Title: Effect of the eIF4A inhibitor CR-1-31-B on the proteome of human A375 melanoma cells [1-286 of 1145]

A375 is a BRAF V600E human melanoma cell line sensitive to BRAF inhibitors. The cells were treated for 36 hours with 10 nM CR-1-31-B or DMSO vehicle. CR-1-31-B is a rocaglate that locks eIF4A onto polypurine-rich mRNA sequences and suppresses translation of eIF4A-dependent transcripts, so protein levels shift through translational as well as downstream transcriptional effects.

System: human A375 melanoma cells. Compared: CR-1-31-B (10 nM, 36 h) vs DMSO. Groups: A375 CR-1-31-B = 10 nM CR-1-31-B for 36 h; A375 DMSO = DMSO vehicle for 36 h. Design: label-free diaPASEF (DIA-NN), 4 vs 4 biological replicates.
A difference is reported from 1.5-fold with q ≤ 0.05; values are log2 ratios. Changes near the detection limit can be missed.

Of 5667 proteins tested, 482 were higher and 663 lower in “A375 CR-1-31-B” than in “A375 DMSO”.

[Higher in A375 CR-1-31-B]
• FOS Protein c-Fos [+3.3, 4/4 agree, q=2e-07]
• SORBS2 Sorbin and SH3 domain-containing protein 2 [+3.3, 4/4 agree, q=7e-09]
• TIMP1 Metalloproteinase inhibitor 1 [+3.1, 4/4 agree, q=2e-08]
• RRM2 Ribonucleoside-diphosphate reductase subunit M2 [+2.7, 4/4 agree, q=1e-11]
• SQSTM1 Sequestosome-1 [+2.6, 4/4 agree, q=4e-09]
• HLA-DQA1 HLA class II histocompatibility antigen, DQ alpha 1 chain [+2.6, 4/4 agree, q=1e-07]
• FAT1 Protocadherin Fat 1 [+2.4, 4/4 agree, q=4e-08]
• HLA-DQB1 HLA class II histocompatibility antigen, DQ beta 1 chain [+2.3, 4/4 agree, q=6e-08]
• NR4A1 Nuclear receptor subfamily 4immunitygroup A member 1 [+2.3, 4/4 agree, q=3e-06]
• HLA-DPB1 HLA class II histocompatibility antigen, DP beta 1 chain [+2.2, 4/4 agree, q=3e-09]
• HLA-DPA1 HLA class II histocompatibility antigen, DP alpha 1 chain [+2.2, 4/4 agree, q=2e-08]
• LPXN Leupaxin [+2.1, 4/4 agree, q=3e-08]
• ERBB3 Receptor tyrosine-protein kinase erbB-3 [+2.1, 4/4 agree, q=1e-07]
• IREB2 Iron-responsive element-binding protein 2 [+2.0, 4/4 agree, q=4e-05]
• MRTFA Myocardin-related transcription factor A [+2.0, 3/3 agree, q=0.01]
• GPRC5A Retinoic acid-induced protein 3 [+2.0, 4/4 agree, q=2e-08]
• RIOK3 Serine/threonine-protein kinase RIO3 [+2.0, 4/4 agree, q=8e-09]
• MCL1 Induced myeloid leukemia cell differentiation protein Mcl-1 [+2.0, 4/4 agree, q=2e-07]
• SLC38A2 Sodium-coupled neutral amino acid symporter 2 [+1.9, 4/4 agree, q=4e-08]
• LDLR Low-density lipoprotein receptor [+1.8, 4/4 agree, q=7e-09]
• BRWD1 Bromodomain and WD repeat-containing protein 1 [+1.8, 4/4 agree, q=0.0003]
• S100A6 Protein S100-A6 [+1.8, 4/4 agree, q=8e-06]
• SMTN Smoothelin [+1.8, 4/4 agree, q=2e-06]
• MYADM Myeloid-associated differentiation marker [+1.8, 4/4 agree, q=9e-08]
• TIMP3 Metalloproteinase inhibitor 3 [+1.7, 4/4 agree, q=3e-07]
• SLC20A1 Sodium-dependent phosphate transporter 1 [+1.7, 4/4 agree, q=7e-09]
• FN1 Fibronectin [+1.7, 4/4 agree, q=3e-06]
• THBS1 Thrombospondin-1 [+1.7, 4/4 agree, q=2e-06]
• IFITM3 Interferon-induced transmembrane protein 3 [+1.7, 4/4 agree, q=4e-08]
• SLC30A1 Proton-coupled zinc antiporter SLC30A1 [+1.7, 4/4 agree, q=2e-08]
• ZFP36L1 mRNA decay activator protein ZFP36L1 [+1.6, 4/4 agree, q=5e-05]
• AMMECR1 Nuclear protein AMMECR1 [+1.6, 4/4 agree, q=1e-05]
• COL19A1 Collagen alpha-1(XIX) chain [+1.6, 4/4 agree, q=2e-06]
• MTHFD2 Bifunctional methylenetetrahydrofolate dehydrogenase/cyclohydrolase, mitochondrial [+1.6, 4/4 agree, q=4e-09]
• STARD13 StAR-related lipid transfer protein 13 [+1.6, 4/4 agree, q=4e-08]
• CEMIP Cell migration-inducing and hyaluronan-binding protein [+1.6, 4/4 agree, q=0.0002]
• CKAP2 Cytoskeleton-associated protein 2 [+1.6, 4/4 agree, q=1e-07]
• ITGB8 Integrin beta-8 [+1.5, 4/4 agree, q=3e-06]
• TMEM59 Transmembrane protein 59 [+1.5, 4/4 agree, q=7e-07]
• EIF1 Eukaryotic translation initiation factor 1 [+1.5, 4/4 agree, q=7e-09]
• RAB38 Ras-related protein Rab-38 [+1.5, 4/4 agree, q=3e-05]
• TUBB2A Tubulin beta-2A chain [+1.5, 4/4 agree, q=5e-08]
• SERINC1 Serine incorporator 1 [+1.5, 4/4 agree, q=3e-06]
• COX6C Cytochrome c oxidase subunit 6C [+1.5, 4/4 agree, q=0.0007]
• RBM3 RNA-binding protein 3 [+1.5, 4/4 agree, q=1e-05]
• PLXND1 Plexin-D1 [+1.5, 4/4 agree, q=7e-06]
• NUFIP2 FMR1-interacting protein NUFIP2 [+1.5, 4/4 agree, q=4e-09]
• UBE2C Ubiquitin-conjugating enzyme E2 C [+1.5, 4/4 agree, q=2e-07]
• CD74 HLA class II histocompatibility antigen gamma chain [+1.5, 4/4 agree, q=2e-08]
• KLHL11 Kelch-like protein 11 [+1.5, 4/4 agree, q=3e-07]
• KIF2C Kinesin-like protein KIF2C [+1.4, 4/4 agree, q=3e-09]
• CD47 Leukocyte surface antigen CD47 [+1.4, 4/4 agree, q=0.007]
• CEMIP2 Cell surface hyaluronidase CEMIP2 [+1.4, 4/4 agree, q=3e-09]
• FRMD8 FERM domain-containing protein 8 [+1.4, 4/4 agree, q=1e-06]
• SELENOS Selenoprotein S [+1.4, 4/4 agree, q=5e-06]
• FOSL1 Fos-related antigen 1 [+1.4, 4/4 agree, q=7e-08]
• DNAJC25 DnaJ homolog subfamily C member 25 [+1.4, 4/4 agree, q=8e-05]
• CDC20 Cell division cycle protein 20 homolog [+1.4, 4/4 agree, q=0.003]
• RPL35A Large ribosomal subunit protein eL33 [+1.4, 4/4 agree, q=0.0006]
• RAPH1 Ras-associated and pleckstrin homology domains-containing protein 1 [+1.4, 4/4 agree, q=2e-08]
• WDR20 WD repeat-containing protein 20 [+1.4, 4/4 agree, q=0.002]
• GTSE1 G2 and S phase-expressed protein 1 [+1.4, 4/4 agree, q=7e-06]
• RBPMS RNA-binding protein with multiple splicing [+1.3, 4/4 agree, q=6e-06]
• KCT2 Keratinocyte-associated transmembrane protein 2 [+1.3, 4/4 agree, q=3e-07]
• RPL38 Large ribosomal subunit protein eL38 [+1.3, 4/4 agree, q=6e-06]
• PTAR1 Protein prenyltransferase alpha subunit repeat-containing protein 1 [+1.3, 4/4 agree, q=3e-07]
• EIF4A2 Eukaryotic initiation factor 4A-II [+1.3, 4/4 agree, q=4e-08]
• CASC3 Protein CASC3 [+1.3, 4/4 agree, q=5e-07]
• SLC1A4 Neutral amino acid transporter A [+1.3, 4/4 agree, q=3e-07]
• PHLDA2 Pleckstrin homology-like domain family A member 2 [+1.3, 4/4 agree, q=0.0001]
• S100A10 Protein S100-A10 [+1.3, 4/4 agree, q=1e-07]
• ZDHHC17 Palmitoyltransferase ZDHHC17 [+1.3, 4/4 agree, q=0.0003]
• UBE2S Ubiquitin-conjugating enzyme E2 S [+1.3, 4/4 agree, q=3e-08]
• GOSR1 Golgi SNAP receptor complex member 1 [+1.3, 4/4 agree, q=6e-06]
• TOP2A DNA topoisomerase 2-alpha [+1.3, 4/4 agree, q=3e-09]
• DUSP11 RNA/RNP complex-1-interacting phosphatase [+1.3, 4/4 agree, q=3e-07]
• IRGQ Immunity-related GTPase family Q protein [+1.3, 4/4 agree, q=6e-08]
• MIER3 Mesoderm induction early response protein 3 [+1.3, 4/4 agree, q=7e-05]
• PLAUR Urokinase plasminogen activator surface receptor [+1.3, 4/4 agree, q=6e-07]
• SRFBP1 Serum response factor-binding protein 1 [+1.2, 4/4 agree, q=4e-08]
• GAN Gigaxonin [+1.2, 4/4 agree, q=3e-05]
• RABGGTB Geranylgeranyl transferase type-2 subunit beta [+1.2, 4/4 agree, q=3e-08]
• CKAP2L Cytoskeleton-associated protein 2-like [+1.2, 4/4 agree, q=2e-06]
• ANXA2 Annexin A2 [+1.2, 4/4 agree, q=4e-08]
• CD44 CD44 antigen [+1.2, 4/4 agree, q=6e-08]
• MTHFD1L Monofunctional C1-tetrahydrofolate synthase, mitochondrial [+1.2, 4/4 agree, q=4e-09]
• HLA-B HLA class I histocompatibility antigen, B alpha chain [+1.2, 4/4 agree, q=5e-08]
• NGFR Tumor necrosis factor receptor superfamily member 16 [+1.2, 4/4 agree, q=5e-05]
• FLRT3 Leucine-rich repeat transmembrane protein FLRT3 [+1.2, 4/4 agree, q=2e-08]
• PPTC7 Protein phosphatase PTC7 homolog [+1.2, 4/4 agree, q=2e-05]
• SPTY2D1 Protein SPT2 homolog [+1.2, 4/4 agree, q=8e-08]
• ATP5MJ ATP synthase F(0) complex subunit j, mitochondrial [+1.2, 4/4 agree, q=0.0003]
• KPNA2 Importin subunit alpha-1 [+1.2, 4/4 agree, q=1e-07]

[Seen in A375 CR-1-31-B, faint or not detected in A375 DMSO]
• HCFC2 Host cell factor 2 [4/4 replicates]
• PMEPA1 Protein TMEPAI [4/4 replicates]
• CPEB2 Cytoplasmic polyadenylation element-binding protein 2 [4/4 replicates]
• IL1RAP Interleukin-1 receptor accessory protein [4/4 replicates]
• NDFIP1 NEDD4 family-interacting protein 1 [4/4 replicates]
• SYT11 Synaptotagmin-11 [4/4 replicates]
• UBXN8 UBX domain-containing protein 8 [4/4 replicates]
• KLHL21 Kelch-like protein 21 [4/4 replicates]
• IL1A Interleukin-1 alpha [4/4 replicates]
• IGFBP3 Insulin-like growth factor-binding protein 3 [4/4 replicates]
• NDFIP2 NEDD4 family-interacting protein 2 [4/4 replicates]
• TRAF1 TNF receptor-associated factor 1 [4/4 replicates]
• PPM1D Protein phosphatase 1D [4/4 replicates]
• PPP1R15A Protein phosphatase 1 regulatory subunit 15A [4/4 replicates]
• RNF149 E3 ubiquitin-protein ligase RNF149 [4/4 replicates]
• ZSWIM6 Zinc finger SWIM domain-containing protein 6 [4/4 replicates]
• TMCC3 Transmembrane and coiled-coil domain protein 3 [4/4 replicates]

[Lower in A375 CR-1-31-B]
• SERPINA3 Alpha-1-antichymotrypsin [-3.0, 4/4 agree, q=2e-10]
• PRRX1 Paired mesoderm homeobox protein 1 [-2.5, 2/2 agree, q=6e-08]
• ESRRA Steroid hormone receptor ERR1 [-2.3, 4/4 agree, q=3e-07]
• BCKDK Branched-chain alpha-ketoacid dehydrogenase kinase [-2.1, 4/4 agree, q=4e-06]
• SMYD3 Histone-lysine N-methyltransferase SMYD3 [-2.0, 3/3 agree, q=9e-06]
• AHR Aryl hydrocarbon receptor [-2.0, 4/4 agree, q=7e-09]
• MORC2 ATPase MORC2 [-1.8, 2/2 agree, q=2e-05]
• SDC1 Syndecan-1 [-1.8, 2/2 agree, q=3e-05]
• GOLM1 Golgi membrane protein 1 [-1.7, 4/4 agree, q=2e-08]
• MLF2 Myeloid leukemia factor 2 [-1.6, 4/4 agree, q=1e-07]
• GSK3B Glycogen synthase kinase-3 beta [-1.6, 4/4 agree, q=7e-06]
• LAMA4 Laminin subunit alpha-4 [-1.6, 4/4 agree, q=5e-07]
• PTPRF Receptor-type tyrosine-protein phosphatase F [-1.6, 3/3 agree, q=4e-05]
• LAMC1 Laminin subunit gamma-1 [-1.6, 4/4 agree, q=3e-08]
• OBSL1 Obscurin-like protein 1 [-1.6, 3/3 agree, q=0.0004]
• ROBO1 Roundabout homolog 1 [-1.5, 4/4 agree, q=4e-06]
• GTSF1 Gametocyte-specific factor 1 [-1.5, 4/4 agree, q=7e-09]
• SMUG1 Single-strand selective monofunctional uracil DNA glycosylase [-1.5, 4/4 agree, q=0.0001]
• CETN3 Centrin-3 [-1.5, 4/4 agree, q=2e-06]
• PTGFRN Prostaglandin F2 receptor negative regulator [-1.5, 4/4 agree, q=7e-09]
• ITGB5 Integrin beta-5 [-1.5, 4/4 agree, q=4e-07]
• PHF21A PHD finger protein 21A [-1.5, 4/4 agree, q=1e-05]
• TFAP4 Transcription factor AP-4 [-1.5, 3/3 agree, q=1e-05]
• HLTF Helicase-like transcription factor [-1.5, 4/4 agree, q=2e-08]
• CENPH Centromere protein H [-1.5, 4/4 agree, q=9e-05]
• HSBP1 Heat shock factor-binding protein 1 [-1.4, 4/4 agree, q=0.0004]
• AIF1L Allograft inflammatory factor 1-like [-1.4, 4/4 agree, q=3e-06]
• PRORP Mitochondrial ribonuclease P catalytic subunit [-1.4, 4/4 agree, q=9e-07]
• PTPRA Receptor-type tyrosine-protein phosphatase alpha [-1.4, 4/4 agree, q=4e-05]
• NDRG2 Protein NDRG2 [-1.4, 3/3 agree, q=4e-07]
• BRD3 Bromodomain-containing protein 3 [-1.4, 4/4 agree, q=4e-07]
• ALAS1 5-aminolevulinate synthase, non-specific, mitochondrial [-1.4, 4/4 agree, q=2e-05]
• NR2F6 Nuclear receptor subfamily 2 group F member 6 [-1.4, 4/4 agree, q=1e-06]
• CYP1A1 Cytochrome P450 1A1 [-1.4, 3/3 agree, q=7e-05]
• RILPL1 RILP-like protein 1 [-1.4, 4/4 agree, q=2e-05]
• MTCL2 Microtubule cross-linking factor 2 [-1.4, 4/4 agree, q=2e-05]
• TIMMDC1 Complex I assembly factor TIMMDC1, mitochondrial [-1.4, 4/4 agree, q=7e-07]
• CTSZ Cathepsin Z [-1.4, 4/4 agree, q=1e-07]
• IPO8 Importin-8 [-1.4, 4/4 agree, q=3e-08]
• SPC25 Kinetochore protein Spc25 [-1.3, 4/4 agree, q=0.006]
• FASTKD1 FAST kinase domain-containing protein 1, mitochondrial [-1.3, 2/2 agree, q=0.003]
• KDM5C Lysine-specific demethylase 5C [-1.3, 4/4 agree, q=2e-05]
• RANGRF Ran guanine nucleotide release factor [-1.3, 4/4 agree, q=2e-06]
• L1RE1 LINE-1 retrotransposable element ORF1 protein [-1.3, 4/4 agree, q=2e-08]
• APOBEC3C DNA dC->dU-editing enzyme APOBEC-3C [-1.3, 4/4 agree, q=0.0002]
• PGPEP1 Pyroglutamyl-peptidase 1 [-1.3, 3/3 agree, q=0.0008]
• TFAP2B Transcription factor AP-2-beta [-1.3, 4/4 agree, q=1e-05]
• MRFAP1L2 MORF4 family associated protein 1 like 2 [-1.3, 2/2 agree, q=0.0006]
• TAOK2 Serine/threonine-protein kinase TAO2 [-1.3, 2/2 agree, q=0.0008]
• VAT1L Synaptic vesicle membrane protein VAT-1 homolog-like [-1.3, 2/2 agree, q=7e-05]
• DUS2 tRNA-dihydrouridine(20) synthase [NAD(P)+]-like [-1.3, 4/4 agree, q=3e-06]
• TESC Calcineurin B homologous protein 3 [-1.3, 3/3 agree, q=2e-05]
• UBL7 Ubiquitin-like protein 7 [-1.3, 3/3 agree, q=5e-05]
• GTPBP2 GTP-binding protein 2 [-1.3, 3/3 agree, q=9e-05]
• WRAP73 WD repeat-containing protein WRAP73 [-1.3, 4/4 agree, q=2e-05]
• CDK4 Cyclin-dependent kinase 4 [-1.3, 4/4 agree, q=1e-06]
• LPCAT4 Lysophospholipid acyltransferase LPCAT4 [-1.2, 4/4 agree, q=8e-07]
• ARL2BP ADP-ribosylation factor-like protein 2-binding protein [-1.2, 4/4 agree, q=6e-07]
• CFDP1 Craniofacial development protein 1 [-1.2, 4/4 agree, q=1e-06]
• LRSAM1 E3 ubiquitin-protein ligase LRSAM1 [-1.2, 4/4 agree, q=6e-07]
• NAGLU Alpha-N-acetylglucosaminidase [-1.2, 4/4 agree, q=4e-05]
• ATF7 Cyclic AMP-dependent transcription factor ATF-7 [-1.2, 2/2 agree, q=0.0002]
• COL4A2 Collagen alpha-2(IV) chain [-1.2, 4/4 agree, q=3e-07]
• LGALS3BP Galectin-3-binding protein [-1.2, 4/4 agree, q=1e-07]
• LAMB1 Laminin subunit beta-1 [-1.2, 4/4 agree, q=1e-07]
• MYO1D Unconventional myosin-Id [-1.2, 2/2 agree, q=0.0009]
• NEU1 Sialidase-1 [-1.2, 3/3 agree, q=3e-05]
• ATF2 Cyclic AMP-dependent transcription factor ATF-2 [-1.2, 4/4 agree, q=0.0005]
• CHMP4B Charged multivesicular body protein 4b [-1.2, 4/4 agree, q=3e-07]
• SIPA1 Signal-induced proliferation-associated protein 1 [-1.2, 4/4 agree, q=3e-05]
• PDE4DIP Myomegalin [-1.2, 4/4 agree, q=2e-05]
• FLYWCH2 FLYWCH family member 2 [-1.2, 4/4 agree, q=3e-07]
• ASCC2 Activating signal cointegrator 1 complex subunit 2 [-1.2, 4/4 agree, q=2e-06]
• KMT2D Histone-lysine N-methyltransferase 2D [-1.2, 4/4 agree, q=2e-05]
• PPOX Protoporphyrinogen oxidase [-1.2, 4/4 agree, q=7e-06]
• RALGAPB Ral GTPase-activating protein subunit beta [-1.2, 2/2 agree, q=0.002]
• ALKBH2 DNA oxidative demethylase ALKBH2 [-1.2, 4/4 agree, q=0.0003]
• PYGO2 Pygopus homolog 2 [-1.2, 4/4 agree, q=0.001]
• GRK2 Beta-adrenergic receptor kinase 1 [-1.2, 4/4 agree, q=0.0003]
• LDB1 LIM domain-binding protein 1 [-1.2, 2/2 agree, q=0.0001]
• PM20D2 Xaa-Arg dipeptidase [-1.2, 4/4 agree, q=2e-05]
• PRKAR1A cAMP-dependent protein kinase type I-alpha regulatory subunit [-1.1, 4/4 agree, q=5e-08]
• PCIF1 mRNA (2'-O-methyladenosine-N(6)-)-methyltransferase [-1.1, 4/4 agree, q=1e-06]
• NTHL1 Endonuclease III-like protein 1 [-1.1, 4/4 agree, q=2e-06]
• IGF1R Insulin-like growth factor 1 receptor [-1.1, 3/3 agree, q=8e-06]
• TPD52L1 Tumor protein D53 [-1.1, 4/4 agree, q=6e-05]
• GRB2 Growth factor receptor-bound protein 2 [-1.1, 4/4 agree, q=1e-06]
• AKT1 RAC-alpha serine/threonine-protein kinase [-1.1, 4/4 agree, q=1e-05]
• FKBP8 Peptidyl-prolyl cis-trans isomerase FKBP8 [-1.1, 4/4 agree, q=5e-08]
• ASB9 Ankyrin repeat and SOCS box protein 9 [-1.1, 4/4 agree, q=5e-06]
• VSNL1 Visinin-like protein 1 [-1.1, 4/4 agree, q=1e-05]
• SIL1 Nucleotide exchange factor SIL1 [-1.1, 4/4 agree, q=9e-06]
• THAP11 THAP domain-containing protein 11 [-1.1, 3/3 agree, q=4e-05]

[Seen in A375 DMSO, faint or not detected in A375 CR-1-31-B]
• PROCR Endothelial protein C receptor [4/4 replicates]
• CTNNBIP1 Beta-catenin-interacting protein 1 [4/4 replicates]
• AGRN Agrin [4/4 replicates]
• IVNS1ABP Influenza virus NS1A-binding protein [4/4 replicates]
• SNX33 Sorting nexin-33 [4/4 replicates]
• LAMA5 Laminin subunit alpha-5 [4/4 replicates]
• PLD1 Phospholipase D1 [4/4 replicates]
• CLK2 Dual specificity protein kinase CLK2 [4/4 replicates]
• NSD3 Histone-lysine N-methyltransferase NSD3 [4/4 replicates]
• CFAP97 Cilia- and flagella-associated protein 97 [4/4 replicates]
• PABIR2 PABIR family member 2 [4/4 replicates]
• DDR2 Discoidin domain-containing receptor 2 [4/4 replicates]
• TIAM1 Rho guanine nucleotide exchange factor TIAM1 [4/4 replicates]
• PJA2 E3 ubiquitin-protein ligase Praja-2 [4/4 replicates]
• TRIM26 Tripartite motif-containing protein 26 [4/4 replicates]
• PLEKHG4 Puratrophin-1 [4/4 replicates]
• PCMTD2 Protein-L-isoaspartate O-methyltransferase domain-containing protein 2 [4/4 replicates]
• TYSND1 Peroxisomal leader peptide-processing protease [4/4 replicates]
• TCEAL4 Transcription elongation factor A protein-like 4 [4/4 replicates]
• MARF1 Meiosis regulator and mRNA stability factor 1 [4/4 replicates]
• LRP6 Low-density lipoprotein receptor-related protein 6 [4/4 replicates]
• DUS1L tRNA-dihydrouridine(16/17) synthase [NAD(P)(+)]-like [4/4 replicates]
• SPICE1 Spindle and centriole-associated protein 1 [4/4 replicates]
• ALKBH3 Alpha-ketoglutarate-dependent dioxygenase alkB homolog 3 [4/4 replicates]
• TRIB3 Tribbles homolog 3 [4/4 replicates]
• RAB28 Ras-related protein Rab-28 [4/4 replicates]
• THTPA Thiamine-triphosphatase [4/4 replicates]
• ACAD10 Acyl-CoA dehydrogenase family member 10 [4/4 replicates]
• TENM3 Teneurin-3 [4/4 replicates]
• METTL5 rRNA N(6)-adenosine-methyltransferase METTL5 [4/4 replicates]
• NAGA Alpha-N-acetylgalactosaminidase [4/4 replicates]
• PIK3CB Phosphatidylinositol 4,5-bisphosphate 3-kinase catalytic subunit beta isoform [4/4 replicates]
• PCOLCE Procollagen C-endopeptidase enhancer 1 [4/4 replicates]
• SPRY1 Protein sprouty homolog 1 [4/4 replicates]
• ATG2A Autophagy-related protein 2 homolog A [4/4 replicates]
• GIGYF1 GRB10-interacting GYF protein 1 [4/4 replicates]
• MIF4GD MIF4G domain-containing protein [4/4 replicates]
• POLL DNA polymerase lambda [4/4 replicates]
• XRCC3 DNA repair protein XRCC3 [4/4 replicates]
• MPZL1 Myelin protein zero-like protein 1 [4/4 replicates]
• ITPR1 Inositol 1,4,5-trisphosphate-gated calcium channel ITPR1 [4/4 replicates]
• CUEDC2 CUE domain-containing protein 2 [4/4 replicates]
• PTPRG Receptor-type tyrosine-protein phosphatase gamma [4/4 replicates]
• ARG2 Arginase-2, mitochondrial [4/4 replicates]
• PARP10 Protein mono-ADP-ribosyltransferase PARP10 [4/4 replicates]
• SPDL1 Protein Spindly [4/4 replicates]
• CUEDC1 CUE domain-containing protein 1 [4/4 replicates]
• JUP Junction plakoglobin [4/4 replicates]
• NLGN4X/NLGN4Y/NLGN2 Neuroligin-4, X-linked [4/4 replicates]
• CDC25C M-phase inducer phosphatase 3 [4/4 replicates]
• RFXAP Regulatory factor X-associated protein [4/4 replicates]
• ZNF768 Zinc finger protein 768 [4/4 replicates]
• DHX32 Putative pre-mRNA-splicing factor ATP-dependent RNA helicase DHX32 [4/4 replicates]
• KHNYN Protein KHNYN [4/4 replicates]
• RECQL4 ATP-dependent DNA helicase Q4 [4/4 replicates]
• RILPL2 RILP-like protein 2 [4/4 replicates]
• CNTRL Centriolin [4/4 replicates]
• UBE3B Ubiquitin-protein ligase E3B [4/4 replicates]
• TLE5 TLE family member 5 [4/4 replicates]
• IQGAP2 Ras GTPase-activating-like protein IQGAP2 [4/4 replicates]
• ATP11A Phospholipid-transporting ATPase IH [4/4 replicates]
• MAN1A2 Mannosyl-oligosaccharide 1,2-alpha-mannosidase IB [4/4 replicates]
• TNS2 Tensin-2 [4/4 replicates]
• TIFA TRAF-interacting protein with FHA domain-containing protein A [4/4 replicates]
• ETV6 Transcription factor ETV6 [4/4 replicates]
• MIEF1 Mitochondrial dynamics protein MIEF1 [4/4 replicates]
• ARHGDIB Rho GDP-dissociation inhibitor 2 [4/4 replicates]
• GMIP GEM-interacting protein [4/4 replicates]
• ATP9A Probable phospholipid-transporting ATPase IIA [4/4 replicates]
• KCNAB2 Voltage-gated potassium channel subunit beta-2 [4/4 replicates]
• PTPN13 Tyrosine-protein phosphatase non-receptor type 13 [4/4 replicates]
• AMOT Angiomotin [4/4 replicates]
• EMILIN1 EMILIN-1 [4/4 replicates]
• ADD2 Beta-adducin [4/4 replicates]
• CEP76 Centrosomal protein of 76 kDa [4/4 replicates]
• IQCB1 IQ calmodulin-binding motif-containing protein 1 [4/4 replicates]
• INSR Insulin receptor [4/4 replicates]
• TRAPPC9 Trafficking protein particle complex subunit 9 [4/4 replicates]
• DIXDC1 Dixin [4/4 replicates]
• ASH1L Histone-lysine N-methyltransferase ASH1L [4/4 replicates]
• HELZ2 3'-5' exoribonuclease HELZ2 [4/4 replicates]
• MLLT6 Protein AF-17 [4/4 replicates]
• AASDH Beta-alanine-activating enzyme [4/4 replicates]

HLA class II chains (DQ and DP alpha and beta) rise several-fold, together with immediate-early regulators such as FOS and NR4A1 and the stress-linked SQSTM1. Basement-membrane components fall: laminin chains gamma-1 and alpha-4 decrease, and laminin alpha-5 and agrin were not detected in treated cells. Ribonucleotide reductase subunit RRM2 also rises strongly.